Trypanosoma cruzi C4B63_128g49, RNA helicase

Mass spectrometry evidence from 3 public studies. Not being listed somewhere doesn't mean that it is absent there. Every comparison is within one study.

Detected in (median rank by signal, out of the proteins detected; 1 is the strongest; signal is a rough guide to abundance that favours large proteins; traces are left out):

cultured cells — no. 540 of 3200 (1 study)
cultured cells (Trypanosoma cruzi with Rattus norvegicus) — no. 1500 of 3100 (1 study)
trypomastigotes — no. 1400 of 2300 (1 study)

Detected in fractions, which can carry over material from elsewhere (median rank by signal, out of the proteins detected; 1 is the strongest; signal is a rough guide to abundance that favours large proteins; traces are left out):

cultured cells, soluble fraction — no. 500 of 2000 (1 study)

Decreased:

metacyclic trypomastigotes vs epimastigotes — Trypanosoma cruzi Sylvio X10 metacyclic trypomastigotes purified from culture vs Trypanosoma cruzi Sylvio X10 epimastigotes from axenic culture — 3.8× (n=4)
amastigotes vs epimastigotes — Trypanosoma cruzi Sylvio X10 amastigotes purified from infected H9-C2 cardiomyocyte cultures vs Trypanosoma cruzi Sylvio X10 epimastigotes from axenic culture — 3.6× (n=4)
cell-derived trypomastigotes vs epimastigotes — Trypanosoma cruzi Sylvio X10 cell culture-derived trypomastigotes from infected H9-C2 cardiomyocyte cultures vs Trypanosoma cruzi Sylvio X10 epimastigotes from axenic culture — 2.2× (n=4)